# Dystrophin (DMD) in Gallus gallus [P11533]

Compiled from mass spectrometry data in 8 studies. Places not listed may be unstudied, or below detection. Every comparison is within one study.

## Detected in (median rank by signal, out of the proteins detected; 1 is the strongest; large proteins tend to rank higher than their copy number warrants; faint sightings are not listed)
breast muscle; rank 160 of 1300 (1 study)
bursa of Fabricius (Gallus gallus with Reticuloendotheliosis virus); rank 1400 of 5600 (1 study)
liver; rank 2400 of 5300 (1 study)
chondrogenic micromass culture; rank 2600 of 5900 (1 study)
brain; rank 3100 of 6300 (1 study)
midbrain; rank 3400 of 5800 (1 study)

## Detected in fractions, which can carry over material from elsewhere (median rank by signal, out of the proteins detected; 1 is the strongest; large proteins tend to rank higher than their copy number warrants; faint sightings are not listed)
pectoralis major muscle, sarcoplasmic reticulum; rank 230 of 1700 (1 study)

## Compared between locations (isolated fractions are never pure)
migrasomes (collagen) vs cell body, in Gallus gallus embryo cells: 2.1-fold higher (n=3)
migrasomes (trypsin) vs cell body, in Gallus gallus embryo cells: 2.1-fold higher (n=2)